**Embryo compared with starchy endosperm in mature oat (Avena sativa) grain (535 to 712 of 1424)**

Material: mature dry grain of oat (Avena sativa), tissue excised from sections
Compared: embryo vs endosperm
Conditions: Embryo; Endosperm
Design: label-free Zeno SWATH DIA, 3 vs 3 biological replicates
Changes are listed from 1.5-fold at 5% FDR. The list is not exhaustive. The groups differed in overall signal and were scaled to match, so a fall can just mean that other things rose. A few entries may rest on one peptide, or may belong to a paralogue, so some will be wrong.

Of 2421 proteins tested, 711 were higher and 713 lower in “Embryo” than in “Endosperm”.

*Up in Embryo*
symbol	description	organism	fold change	replicates agreeing
RH40	DEAD-box ATP-dependent RNA helicase 40	Arabidopsis thaliana	3.5-fold	3/3
CCS	Copper chaperone for superoxide dismutase, chloroplastic	Oryza sativa	3.5-fold	3/3
PXG5	Probable peroxygenase 5	Arabidopsis thaliana	3.5-fold	3/3
BBBI	Bowman-Birk type trypsin inhibitor	Hordeum vulgare	3.5-fold	3/3
PUX4	Plant UBX domain-containing protein 4	Arabidopsis thaliana	3.5-fold	3/3
At3g13930	Dihydrolipoyllysine-residue acetyltransferase component 2 of pyruvate dehydrogenase complex, mitochondrial	Arabidopsis thaliana	3.5-fold	3/3
LACS6	Long chain acyl-CoA synthetase 6, peroxisomal	Arabidopsis thaliana	3.5-fold	3/3
At1g10490	RNA cytidine acetyltransferase 1	Arabidopsis thaliana	3.5-fold	3/3
ATP4	ATP synthase subunit delta', mitochondrial	Ipomoea batatas	3.4-fold	3/3
ATP5E	ATP synthase subunit epsilon, mitochondrial	Zea mays	3.4-fold	3/3
ALY1	THO complex subunit 4A	Arabidopsis thaliana	3.4-fold	3/3
GAL1	Galactokinase	Arabidopsis thaliana	3.4-fold	3/3
ACBP3	Acyl-CoA-binding domain-containing protein 3	Oryza sativa	3.4-fold	3/3
SYP22	Syntaxin-22	Arabidopsis thaliana	3.4-fold	3/3
CAP1	Cyclase-associated protein 1	Arabidopsis thaliana	3.4-fold	3/3
ptar1-b	Protein prenyltransferase alpha subunit repeat-containing protein 1-B	Xenopus laevis	3.4-fold	3/3
At4g35850	Pentatricopeptide repeat-containing protein At4g35850, mitochondrial	Arabidopsis thaliana	3.4-fold	3/3
DAD1/DAD2	Dolichyl-diphosphooligosaccharide--protein glycosyltransferase subunit DAD1	Hordeum vulgare	3.4-fold	3/3
BAG7	BAG family molecular chaperone regulator 7	Arabidopsis thaliana	3.3-fold	3/3
Tf2-12	Transposon Tf2-12 polyprotein	Schizosaccharomyces pombe	3.3-fold	3/3
ATPA	ATP synthase subunit alpha, mitochondrial	Triticum aestivum	3.3-fold	3/3
FLK	Flowering locus K homology domain	Arabidopsis thaliana	3.3-fold	3/3
EIF5	Eukaryotic translation initiation factor 5	Zea mays	3.3-fold	3/3
MTX1	Mitochondrial outer membrane import complex protein METAXIN	Arabidopsis thaliana	3.3-fold	3/3
UBP2	Ubiquitin carboxyl-terminal hydrolase 2	Arabidopsis thaliana	3.3-fold	3/3
snu13	NHP2-like protein 1	Xenopus laevis	3.3-fold	3/3
AGO1C	Protein argonaute 1C	Oryza sativa	3.3-fold	3/3
Os06g0563300	Serine/threonine protein phosphatase 2A 55 kDa regulatory subunit B alpha isoform	Oryza sativa	3.3-fold	3/3
VDAC1	Mitochondrial outer membrane porin	Triticum aestivum	3.3-fold	3/3
AVP	Pyrophosphate-energized vacuolar membrane proton pump	Hordeum vulgare	3.3-fold	3/3
YMF19	Putative ATP synthase protein YMF19	Triticum aestivum	3.3-fold	3/3
PNP2	Polyribonucleotide nucleotidyltransferase 2, mitochondrial	Oryza sativa	3.3-fold	3/3
RZ1C	Glycine-rich RNA-binding protein RZ1C	Arabidopsis thaliana	3.3-fold	3/3
SODA.4	Superoxide dismutase [Mn] 3.1, mitochondrial	Zea mays	3.3-fold	3/3
DUT	Deoxyuridine 5'-triphosphate nucleotidohydrolase	Oryza sativa	3.2-fold	3/3
At5g39410	Probable mitochondrial saccharopine dehydrogenase-like oxidoreductase At5g39410	Arabidopsis thaliana	3.2-fold	3/3
CNX1	Molybdopterin biosynthesis protein CNX1	Arabidopsis thaliana	3.2-fold	3/3
MIRO1	Mitochondrial Rho GTPase 1	Arabidopsis thaliana	3.2-fold	3/3
NUP96	Nuclear pore complex protein NUP96	Arabidopsis thaliana	3.2-fold	3/3
ATO	Splicing factor SF3a60 homolog	Arabidopsis thaliana	3.2-fold	3/3
At2g21870	Probable ATP synthase 24 kDa subunit, mitochondrial	Arabidopsis thaliana	3.2-fold	3/3
At2g45070	Protein transport protein Sec61 subunit beta	Arabidopsis thaliana	3.2-fold	3/3
THIC1			3.2-fold	3/3
ACLB-1	ATP-citrate synthase beta chain protein 1	Oryza sativa	3.2-fold	3/3
Hspbp1	Hsp70-binding protein 1	Rattus norvegicus	3.2-fold	3/3
CYP	Peptidyl-prolyl cis-trans isomerase	Zea mays	3.1-fold	3/3
BZIP29	bZIP transcription factor 29	Arabidopsis thaliana	3.1-fold	3/3
Mrpl47	Large ribosomal subunit protein uL29m	Mus musculus	3.1-fold	3/3
Gbp4	Guanylate-binding protein 4	Mus musculus	3.1-fold	3/3
SPCC1672.07	U3 small nucleolar RNA-associated protein 21 homolog	Schizosaccharomyces pombe	3.1-fold	3/3
AP25	Aspartyl protease 25	Oryza sativa	3.1-fold	3/3
SMU1	Suppressor of mec-8 and unc-52 protein homolog 1	Arabidopsis thaliana	3.1-fold	3/3
GWD3	Phosphoglucan, water dikinase, chloroplastic	Oryza sativa	3.1-fold	3/3
NTRB	Thioredoxin reductase NTRB	Oryza sativa	3.1-fold	3/3
Os10g0493600	Alpha-galactosidase	Oryza sativa	3.1-fold	3/3
OPR11	Putative 12-oxophytodienoate reductase 11	Oryza sativa	3.1-fold	3/3
SUVH1	Histone-lysine N-methyltransferase, H3 lysine-9 specific SUVH1	Nicotiana tabacum	3.1-fold	3/3
At1g50920	Nucleolar GTP-binding protein 1	Arabidopsis thaliana	3-fold	3/3
ACLA-2	ATP-citrate synthase alpha chain protein 2	Oryza sativa	3-fold	3/3
At5g52840	Probable NADH dehydrogenase [ubiquinone] 1 alpha subcomplex subunit 5, mitochondrial	Arabidopsis thaliana	3-fold	3/3
EIF2D	Eukaryotic translation initiation factor 2D	Oryctolagus cuniculus	3-fold	3/3
PRL2	Protein pleiotropic regulator PRL2	Arabidopsis thaliana	3-fold	3/3
GEM	GLABRA2 expression modulator	Arabidopsis thaliana	3-fold	3/3
NRPB11	DNA-directed RNA polymerases II, IV and V subunit 11	Arabidopsis thaliana	3-fold	3/3
U2A'	U2 small nuclear ribonucleoprotein A'	Arabidopsis thaliana	3-fold	3/3
UBA2B	UBP1-associated protein 2B	Arabidopsis thaliana	3-fold	3/3
MCCB	Methylcrotonoyl-CoA carboxylase beta chain, mitochondrial	Arabidopsis thaliana	3-fold	3/3
LYP6	LysM domain-containing GPI-anchored protein LYP6	Oryza sativa	3-fold	3/3
DDB_G0282109	Putative phosphatidylglycerol/phosphatidylinositol transfer protein 2	Dictyostelium discoideum	3-fold	3/3
PDIL1-5	Protein disulfide isomerase-like 1-5	Oryza sativa	3-fold	3/3
MFP	Peroxisomal fatty acid beta-oxidation multifunctional protein	Oryza sativa	3-fold	3/3
MCCA	Methylcrotonoyl-CoA carboxylase subunit alpha, mitochondrial	Oryza sativa	3-fold	3/3
MYB93	Transcription factor MYB93	Arabidopsis thaliana	3-fold	3/3
mipp1	Multiple inositol polyphosphate phosphatase 1	Dictyostelium discoideum	3-fold	3/3
GALUR	D-galacturonate reductase	Fragaria ananassa	3-fold	3/3
At3g49725	GTP-binding protein At3g49725, chloroplastic	Arabidopsis thaliana	3-fold	3/3
RFC3	Replication factor C subunit 3	Oryza sativa	3-fold	3/3
GAMMACA2	Gamma carbonic anhydrase 2, mitochondrial	Arabidopsis thaliana	2.9-fold	3/3
NFYB4	Nuclear transcription factor Y subunit B-4	Oryza sativa	2.9-fold	3/3
TSN	Translin	Gallus gallus	2.9-fold	3/3
SCC3	Sister-chromatid cohesion protein 3	Arabidopsis thaliana	2.9-fold	3/3
PPP4R2r	Serine/threonine-protein phosphatase 4 regulatory subunit 2	Drosophila melanogaster	2.9-fold	3/3
GAMMACA1	Gamma carbonic anhydrase 1, mitochondrial	Arabidopsis thaliana	2.9-fold	3/3
Os04g0665700	Zinc finger CCCH domain-containing protein 31	Oryza sativa	2.9-fold	3/3
LTA3	Dihydrolipoyllysine-residue acetyltransferase component 1 of pyruvate dehydrogenase complex, mitochondrial	Arabidopsis thaliana	2.9-fold	3/3
SFGH	S-formylglutathione hydrolase	Arabidopsis thaliana	2.9-fold	3/3
NUP88	Nuclear pore complex protein NUP88	Arabidopsis thaliana	2.9-fold	3/3
PFK3	ATP-dependent 6-phosphofructokinase 3	Arabidopsis thaliana	2.9-fold	3/3
PEP	RNA-binding KH domain-containing protein PEPPER	Arabidopsis thaliana	2.9-fold	3/3

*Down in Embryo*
gene name	protein name	matched species	fold change	replicates agreeing
TSJT1	Stem-specific protein TSJT1	Nicotiana tabacum	3.4-fold	3/3
SDF2	Stromal cell-derived factor 2-like protein	Arabidopsis thaliana	3.4-fold	3/3
AVESA.00001b.r3.4Cg0001974	uncharacterized		3.4-fold	2/2
AC97	Actin-97	Solanum tuberosum	3.4-fold	3/3
ACR12	ACT domain-containing protein ACR12	Arabidopsis thaliana	3.4-fold	3/3
CALS10	Callose synthase 10	Arabidopsis thaliana	3.4-fold	2/2
HSP70	Stromal 70 kDa heat shock-related protein, chloroplastic	Pisum sativum	3.4-fold	3/3
TPIS	Triosephosphate isomerase, cytosolic	Coptis japonica	3.4-fold	3/3
TCTP	Translationally-controlled tumor protein homolog	Hordeum vulgare	3.4-fold	3/3
SAPK10	Serine/threonine-protein kinase SAPK10	Oryza sativa	3.4-fold	3/3
O1	Protein OPAQUE1	Zea mays	3.4-fold	3/3
HISN3	1-(5-phosphoribosyl)-5-[(5-phosphoribosylamino)methylideneamino] imidazole-4-carboxamide isomerase HISN3, chloroplastic	Arabidopsis thaliana	3.4-fold	3/3
DHNAT1	1,4-dihydroxy-2-naphthoyl-CoA thioesterase 1	Arabidopsis thaliana	3.4-fold	3/3
Prep	Prolyl endopeptidase	Mus musculus	3.3-fold	3/3
IDS3	2'-deoxymugineic-acid 2'-dioxygenase	Hordeum vulgare	3.3-fold	3/3
FREE1	Protein FREE1	Arabidopsis thaliana	3.3-fold	3/3
BETAA-AD	Beta-adaptin-like protein A	Arabidopsis thaliana	3.3-fold	3/3
TRXH	Thioredoxin H1	Oryza sativa	3.3-fold	3/3
DHBK	Putative 3,4-dihydroxy-2-butanone kinase	Solanum lycopersicum	3.3-fold	3/3
PK	Pyridoxal kinase	Arabidopsis thaliana	3.3-fold	3/3
PH1	Pleckstrin homology domain-containing protein 1	Arabidopsis thaliana	3.3-fold	3/3
PUX8	Plant UBX domain-containing protein 8	Arabidopsis thaliana	3.3-fold	3/3
NUDT26	Nudix hydrolase 26, chloroplastic	Arabidopsis thaliana	3.3-fold	3/3
ACL1.3	Acyl carrier protein 3, chloroplastic	Hordeum vulgare	3.3-fold	3/3
DEX1	Protein DEFECTIVE IN EXINE FORMATION 1	Arabidopsis thaliana	3.3-fold	3/3
At1g08160	Uncharacterized protein At1g08160	Arabidopsis thaliana	3.2-fold	3/3
RhGT1	Anthocyanidin 5,3-O-glucosyltransferase	Rosa hybrid	3.2-fold	3/3
At4g36750	Probable NAD(P)H dehydrogenase (quinone) FQR1-like 2	Arabidopsis thaliana	3.2-fold	2/2
ROC4	31 kDa ribonucleoprotein, chloroplastic	Nicotiana sylvestris	3.2-fold	3/3
LPD1	Dihydrolipoyl dehydrogenase 1, chloroplastic	Arabidopsis thaliana	3.2-fold	3/3
UBC11	Ubiquitin-conjugating enzyme E2 11	Arabidopsis thaliana	3.2-fold	3/3
GGAT1	Glutamate--glyoxylate aminotransferase 1	Arabidopsis thaliana	3.2-fold	3/3
tmem120	Transmembrane protein 120 homolog	Dictyostelium discoideum	3.2-fold	3/3
PER21	Peroxidase 21	Arabidopsis thaliana	3.2-fold	3/3
CML7	Probable calcium-binding protein CML7	Oryza sativa	3.2-fold	3/3
E13B	Glucan endo-1,3-beta-glucosidase GII	Hordeum vulgare	3.1-fold	3/3
VAMP727	Vesicle-associated membrane protein 727	Arabidopsis thaliana	3.1-fold	3/3
APT1	Adenine phosphoribosyltransferase 1	Triticum aestivum	3.1-fold	3/3
At1g65750	Putative ribonuclease H protein At1g65750	Arabidopsis thaliana	3.1-fold	3/3
SYP132	Syntaxin-132	Arabidopsis thaliana	3.1-fold	3/3
AVESA.00001b.r3.6Cg0002221	uncharacterized		3.1-fold	3/3
OTU1	OVARIAN TUMOR DOMAIN-containing deubiquitinating enzyme 1	Arabidopsis thaliana	3.1-fold	3/3
CLPB2	Chaperone protein ClpB2, chloroplastic	Oryza sativa	3-fold	3/3
LIGB	Extradiol ring-cleavage dioxygenase	Arabidopsis thaliana	3-fold	3/3
OSK4	Serine/threonine protein kinase OSK4	Oryza sativa	3-fold	3/3
SYT5	Synaptotagmin-5	Arabidopsis thaliana	3-fold	3/3
KEA2	K(+) efflux antiporter 2, chloroplastic	Arabidopsis thaliana	3-fold	3/3
FAAH	Fatty acid amide hydrolase	Oryza sativa	3-fold	3/3
At1g08370	mRNA-decapping enzyme-like protein	Arabidopsis thaliana	3-fold	3/3
NET4A	Protein NETWORKED 4A	Arabidopsis thaliana	3-fold	3/3
GRXS10	Monothiol glutaredoxin-S10	Oryza sativa	3-fold	3/3
SBT3.17	Subtilisin-like protease SBT3.17	Arabidopsis thaliana	3-fold	3/3
OTU2	OVARIAN TUMOR DOMAIN-containing deubiquitinating enzyme 2	Arabidopsis thaliana	3-fold	3/3
Zlp	Zeamatin	Zea mays	3-fold	3/3
SKU5	Monocopper oxidase-like protein SKU5	Arabidopsis thaliana	3-fold	3/3
ARI8	Probable E3 ubiquitin-protein ligase ARI8	Arabidopsis thaliana	3-fold	3/3
DDI1	Protein DNA-DAMAGE INDUCIBLE 1	Arabidopsis thaliana	2.9-fold	3/3
COBL7	COBRA-like protein 7	Arabidopsis thaliana	2.9-fold	3/3
UGPA	UTP--glucose-1-phosphate uridylyltransferase	Hordeum vulgare	2.9-fold	3/3
Os02g0637000	Putative ripening-related protein 2	Oryza sativa	2.9-fold	3/3
APS1/APS4	ATP sulfurylase 1, chloroplastic	Arabidopsis thaliana	2.9-fold	3/3
G6PGH2	6-phosphogluconate dehydrogenase, decarboxylating 2, chloroplastic	Oryza sativa	2.9-fold	3/3
AVESA.00001b.r3.6Ag0000101	uncharacterized		2.9-fold	3/3
dapC	Probable N-succinyldiaminopimelate aminotransferase DapC	Mycobacterium tuberculosis	2.9-fold	3/3
UBC10	Ubiquitin-conjugating enzyme E2 10	Arabidopsis thaliana	2.9-fold	3/3
PXM16	Insulin-degrading enzyme-like 1, peroxisomal	Arabidopsis thaliana	2.9-fold	3/3
ANN1	Annexin D1	Arabidopsis thaliana	2.9-fold	3/3
CID12	Polyadenylate-binding protein-interacting protein 12	Arabidopsis thaliana	2.9-fold	3/3
AVESA.00001b.r3.5Ag0002346	uncharacterized		2.9-fold	3/3
XPO7	Exportin-7	Gallus gallus	2.9-fold	3/3
BAS1	2-Cys peroxiredoxin BAS1, chloroplastic	Oryza sativa	2.8-fold	3/3
Os03g0134300	ATP phosphoribosyltransferase, chloroplastic	Oryza sativa	2.8-fold	3/3
EXLA1	Expansin-like A1	Oryza sativa	2.8-fold	3/3
AIH	Agmatine deiminase	Arabidopsis thaliana	2.8-fold	3/3
FTIP3	FT-interacting protein 3	Arabidopsis thaliana	2.8-fold	3/3
UEV1C	Ubiquitin-conjugating enzyme E2 variant 1C	Arabidopsis thaliana	2.8-fold	3/3
IPMSA	2-isopropylmalate synthase A	Solanum pennellii	2.8-fold	3/3
At3g05190	Branched-chain-amino-acid aminotransferase-like protein 1	Arabidopsis thaliana	2.8-fold	3/3
At4g10320	Isoleucine--tRNA ligase, cytoplasmic	Arabidopsis thaliana	2.8-fold	3/3
NUDT16	Nudix hydrolase 16, mitochondrial	Arabidopsis thaliana	2.8-fold	3/3
MHZ4	Protein MAO HUZI 4, chloroplastic	Oryza sativa	2.8-fold	3/3
CAD1	MACPF domain-containing protein CAD1	Arabidopsis thaliana	2.8-fold	3/3
KAS12	3-oxoacyl-[acyl-carrier-protein] synthase I, chloroplastic	Hordeum vulgare	2.8-fold	3/3
NLP3	Omega-amidase, chloroplastic	Arabidopsis thaliana	2.8-fold	3/3
ASP5	Aspartate aminotransferase, chloroplastic	Arabidopsis thaliana	2.8-fold	3/3
ubtd1/ubtd2	Ubiquitin domain-containing protein 1	Danio rerio	2.8-fold	3/3
rhmA	2-keto-3-deoxy-L-rhamnonate aldolase	Escherichia coli	2.8-fold	3/3
OsI_26380	Probable histone H2A.1	Oryza sativa	2.8-fold	3/3
HEXO3	Beta-hexosaminidase 3	Arabidopsis thaliana	2.8-fold	3/3